**Carboxypeptidase (VIT_07s0141g00520), Vitis vinifera**

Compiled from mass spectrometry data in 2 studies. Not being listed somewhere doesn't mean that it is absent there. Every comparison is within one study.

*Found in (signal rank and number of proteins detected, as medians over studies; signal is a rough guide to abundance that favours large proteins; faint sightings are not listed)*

leaf petiole — no. 380 of 3900 (1 study)
leaf petiole (Vitis vinifera with Grapevine red blotch virus) — no. 500 of 4000 (1 study)
berry skin — no. 700 of 1000 (1 study)
leaf (Vitis vinifera with Grapevine red blotch virus) — no. 1400 of 3000 (1 study)
leaf — no. 1600 of 2900 (1 study)